== IMPG2 Interphotoreceptor matrix proteoglycan 2, Homo sapiens ==

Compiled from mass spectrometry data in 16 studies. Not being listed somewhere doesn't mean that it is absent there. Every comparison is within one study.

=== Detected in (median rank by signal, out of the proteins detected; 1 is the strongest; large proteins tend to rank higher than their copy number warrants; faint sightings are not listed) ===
* neural retina: rank 18 of 810 (1 study)
* retina: rank 260 of 4100 (2 studies, 150 to 380)
* aqueous humor: rank 170 of 780 (5 studies, 100 to 560)
* vitreous humor: rank 270 of 590 (2 studies, 170 to 380)
* D283 Med cells: rank 2500 of 9600 (1 study)

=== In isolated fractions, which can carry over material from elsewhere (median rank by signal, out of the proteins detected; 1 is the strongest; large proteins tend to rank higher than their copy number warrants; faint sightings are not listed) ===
* retina, RIPA buffer extract: rank 130 of 4600 (1 study)
* retina, lysis buffer extract: rank 150 of 4400 (1 study)
* aqueous humor, depleted of abundant proteins: rank 58 of 530 (1 study)
* hippocampus, RIPA buffer extract: rank 970 of 4200 (1 study)
* hippocampus, lysis buffer extract: rank 1200 of 4300 (1 study)
* retinal pigment epithelium, mitochondria-enriched fraction: rank 1200 of 4100 (1 study)

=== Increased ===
* first postoperative day vs before surgery, in serum of patients undergoing elective major surgery: 1.7-fold (n=20)

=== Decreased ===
* etoposide-resistant WERI-ETOR vs parental WERI-RB1, in human WERI-RB1 retinoblastoma cells: quantified only in WERI-RB1 (n=5)